Protein content of cerebrospinal fluid from adult humans without spinal muscular atrophy [1-171 of 513]

Cerebrospinal fluid was collected from adult controls without spinal muscular atrophy. They were matched for age and sex to adults with SMA types 2 or 3 who were being treated with nusinersen, an antisense oligonucleotide given into the spinal canal that raises production of full-length SMN protein from the SMN2 gene. CSF is formed mainly by the choroid plexus and carries both proteins filtered from blood plasma and proteins secreted by brain and spinal cord cells.

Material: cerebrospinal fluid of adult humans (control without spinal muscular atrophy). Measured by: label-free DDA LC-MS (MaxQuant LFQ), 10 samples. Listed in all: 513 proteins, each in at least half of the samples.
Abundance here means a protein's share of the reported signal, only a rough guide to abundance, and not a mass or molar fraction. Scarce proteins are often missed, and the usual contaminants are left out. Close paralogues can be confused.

Gene	Protein id	Amount (ppm)	Found in
ALB	P02768	350000	10/10
TF	P02787	44000	10/10
APOA1	P02647	44000	10/10
SERPINA1	P01009	35000	10/10
C3	P01024	33000	10/10
TTR	P02766	31000	10/10
IGHG1	P0DOX5	27000	10/10
APOE	P02649	22000	10/10
PTGDS	P41222	20000	10/10
CLU	P10909	20000	10/10
A2M	P01023	17000	10/10
C4B	P0C0L5	15000	10/10
HPX	P02790	12000	10/10
SERPINF1	P36955	11000	10/10
HP	P00738	10000	10/10
GSN	P06396	10000	10/10
CP	P00450	9600	10/10
IGHG2	P01859	8300	10/10
GC	P02774	8000	10/10
SERPINC1	P01008	7200	10/10
FN1	P02751	7100	10/10
CST3	P01034	6900	10/10
ORM1	P02763	6800	10/10
AGT	P01019	6400	10/10
SERPINA3	P01011	6300	10/10
IGHA1	P01876	5700	10/10
SERPING1	P05155	5300	10/10
CNDP1	Q96KN2	4800	10/10
GM2A	P17900	4700	10/10
P0DOX7	P0DOX7	4500	10/10
IGLC3/IGLC2/IGLC6	P0DOY3	4500	10/10
CLSTN1	O94985	4400	10/10
DKK3	Q9UBP4	4400	10/10
APLP1	P51693	4400	10/10
APOA4	P06727	4100	10/10
CFB	P00751	3900	10/10
ORM2	P19652	3600	10/10
CHGB	P05060	3400	10/10
IGKC	P01834	3400	10/10
B4GAT1	O43505	3400	10/10
ENPP2	Q13822	3300	10/10
CNTN1	Q12860	3200	10/10
APP	P05067	3100	10/10
SPARCL1	Q14515	2900	10/10
CFH	P08603	2700	10/10
A1BG	P04217	2700	10/10
APOD	P05090	2600	10/10
CHL1	O00533	2500	10/10
SCG3	Q8WXD2	2400	10/10
NCAM1	P13591	2400	10/10
PLG	P00747	2300	10/10
B2M	P61769	2300	10/10
HRG	P04196	2300	10/10
ITIH4	Q14624	2200	10/10
LGALS3BP	Q08380	2200	10/10
AHSG	P02765	2200	10/10
APOA2	P02652	2100	10/10
IGLL5/IGLC1	P0DOX8	2000	10/10
IGKV2D-29	A0A075B6S2	2000	10/10
FBLN1	P23142	1900	10/10
AZGP1	P25311	1900	10/10
VTN	P04004	1900	10/10
NRCAM	Q92823	1800	10/10
NELL2	Q99435	1700	10/10
CHGA	P10645	1600	10/10
IGKV3-20	P01619	1600	10/10
F2	P00734	1500	10/10
IGHG3	P01860	1500	7/10
SERPIND1	P05546	1500	10/10
APOH	P02749	1400	10/10
SERPINF2	P08697	1400	10/10
IGFBP7	Q16270	1400	10/10
SERPINA6	P08185	1400	10/10
IGHG4	P01861	1400	9/10
IGKV3-15/IGKV3D-7	P01624	1300	10/10
ITIH2	P19823	1300	10/10
AFM	P43652	1300	10/10
EFEMP1	Q12805	1200	10/10
PLTP	P55058	1200	10/10
FGB	P02675	1200	10/10
CLEC3B	P05452	1200	10/10
KNG1	P01042	1200	10/10
C1R	P00736	1200	10/10
LRG1	P02750	1200	10/10
FGA	P02671	1100	10/10
KLK6	Q92876	1100	10/10
PCSK1N	Q9UHG2	1100	10/10
FGG	P02679	1100	10/10
C7	P10643	1100	10/10
CPE	P16870	1000	10/10
FAM3C	Q92520	1000	10/10
C1S	P09871	980	10/10
CD14	P08571	950	10/10
DAG1	Q14118	950	10/10
RELN	P78509	950	10/10
C9	P02748	940	10/10
OGN	P20774	920	10/10
RBP4	P02753	900	10/10
CHI3L1	P36222	900	10/10
PRNP	P04156	900	10/10
FCGBP	Q9Y6R7	890	10/10
COL6A1	P12109	840	10/10
CRTAC1	Q9NQ79	830	10/10
NTM	Q9P121	810	10/10
SOD1	P00441	810	10/10
VGF	O15240	800	8/10
ITIH1	P19827	780	10/10
LSAMP	Q13449	750	10/10
PAM	P19021	750	10/10
NCAM2	O15394	740	10/10
NPTX1	Q15818	730	10/10
IGKV4-1	P06312	720	10/10
LUM	P51884	710	10/10
CTSD	P07339	710	10/10
HBA1	P69905	710	8/10
SOD3	P08294	700	10/10
PEBP1	P30086	690	10/10
SEMA7A	O75326	690	10/10
NRXN3	Q9Y4C0	690	10/10
CNTN2	Q02246	690	10/10
THY1	P04216	680	10/10
C4A	P0C0L4	670	10/10
SPP1	P10451	670	9/10
BCAN	Q96GW7	670	10/10
C5	P01031	670	10/10
C2	P06681	660	10/10
SIRPA	P78324	650	10/10
CACNA2D1	P54289	620	10/10
HSPG2	P98160	610	10/10
ACTB/ACTG1	P60709	590	10/10
CFI	P05156	590	10/10
PTPRZ1	P23471	580	10/10
AMBP	P02760	560	10/10
SCG2	P13521	550	9/10
PROS1	P07225	530	10/10
MEGF8	Q7Z7M0	530	10/10
NCAN	O14594	530	10/10
HBB	P68871	520	10/10
SERPINA4	P29622	520	10/10
NPTXR	O95502	490	10/10
CALR	P27797	490	10/10
NRXN2	Q9P2S2	480	10/10
NEO1	Q92859	480	10/10
IGFBP2	P18065	480	10/10
RNASE1	P07998	470	5/10
ITIH5	Q86UX2	470	10/10
SCG5	P05408	470	8/10
IGLV3-21	P80748	470	10/10
OPCML	Q14982	460	10/10
COL18A1	P39060	440	10/10
PCOLCE	Q15113	440	10/10
PKM	P14618	420	10/10
SEZ6L	Q9BYH1	420	10/10
IGFBP6	P24592	410	7/10
PSAP	P07602	410	10/10
CDH2	P19022	410	10/10
APLP2	Q06481	400	10/10
SPARC	P09486	390	10/10
NRXN1	Q9ULB1	390	10/10
CD44	P16070	390	10/10
BTD	P43251	380	10/10
NPC2	P61916	380	10/10
NEGR1	Q7Z3B1	370	10/10
LDHB	P07195	370	10/10
FAT2	Q9NYQ8	370	10/10
F5	P12259	370	10/10
ECM1	Q16610	370	10/10
GOT1	P17174	360	10/10
NFASC	O94856	360	10/10
SERPINI1	Q99574	360	10/10
F12	P00748	350	10/10

Proteins that come from blood plasma lead the list, with albumin far ahead of serotransferrin, apolipoprotein A-I, alpha-1-antitrypsin and immunoglobulins. Proteins made largely within the central nervous system also rank high, including transthyretin secreted by the choroid plexus, prostaglandin-H2 D-isomerase (beta-trace protein), clusterin, apolipoprotein E and cystatin C. Further down are neuronal adhesion and secretory proteins such as calsyntenin-1, contactin-1, NCAM1 and the secretogranins.